## BT_3311 (SusD homolog), Bacteroides thetaiotaomicron

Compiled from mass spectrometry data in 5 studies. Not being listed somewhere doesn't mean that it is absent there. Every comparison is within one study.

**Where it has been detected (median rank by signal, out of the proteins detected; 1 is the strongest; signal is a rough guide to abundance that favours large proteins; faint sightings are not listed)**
  cultured cells (Bacteroides thetaiotaomicron with Agathobacter rectalis): #1000 of 2000 (1 study)
  cultured cells: #1300 of 2100 (2 studies)

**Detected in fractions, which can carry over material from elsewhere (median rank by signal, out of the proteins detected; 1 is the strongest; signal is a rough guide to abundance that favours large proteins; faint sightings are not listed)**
  cultured cells, outer membrane vesicles: #140 of 760 (1 study)
  cultured cells, membranes: #430 of 3200 (1 study)

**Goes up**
  Bacteroides thetaiotaomicron VPI-5482 cultures in minimal medium; mucin vs glucose as sole carbon source: quantified only in Mucin (n=3)
  Bacteroides thetaiotaomicron VPI-5482 cultures in minimal medium; yeast protein vs glucose as sole carbon source: quantified only in Yeast protein (n=3)
  Bacteroides thetaiotaomicron grown anaerobically in mGAM medium; co-culture with Agathobacter rectalis vs mono-culture: 1.6x (n=4)

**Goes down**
  Bacteroides thetaiotaomicron VPI-5482 cultures in minimal medium; egg-white protein vs yeast protein as sole carbon source: quantified only in Yeast protein (n=4)
  outer membrane vesicles from cultures of Bacteroides thetaiotaomicron VPI-5482; glucose-6-phosphate dehydrogenase (BT1221) deletion vs wild type: 1.6x (n=5)
  whole cells of Bacteroides thetaiotaomicron VPI-5482; BT1221 (G6PDH) deletion vs wild type: 3.1x (n=6)
  whole cells of Bacteroides thetaiotaomicron VPI-5482; rokA (glucokinase) deletion vs wild type: 1.8x (n=5)
  whole cells of Bacteroides thetaiotaomicron VPI-5482; rokA deletion in ppGpp0 background vs ppGpp0 alone: 1.6x (n=6)